== N-acetyltransferase 8B (Nat8b), Rattus norvegicus [Q9JIY6] ==

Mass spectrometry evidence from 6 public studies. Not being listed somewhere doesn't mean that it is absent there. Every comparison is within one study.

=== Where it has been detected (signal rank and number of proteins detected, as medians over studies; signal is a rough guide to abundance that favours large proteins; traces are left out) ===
  kidney tubules [rank 410 of 5900 (1 study)]
  glomerulus [rank 590 of 6200 (1 study)]
  kidney [rank 800 of 5100 (5 studies, 210 to 1200)]

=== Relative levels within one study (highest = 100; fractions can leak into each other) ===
  kidney 100

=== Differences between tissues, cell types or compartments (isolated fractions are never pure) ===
  kidney vs lung — Rattus norvegicus — quantified only in kidney (n=8, technical repeats)
  kidney vs liver — Rattus norvegicus — quantified only in kidney (n=3)
  tubules vs glomeruli, after ex vivo perifusion — Rattus norvegicus — 1.8-fold higher (n=3)
  liver vs brain — Rattus norvegicus — 2.6-fold higher (n=8, technical repeats)
  lung vs kidney — Rattus norvegicus — quantified only in kidney (n=4)
  testis vs kidney — Rattus norvegicus — quantified only in kidney (n=4)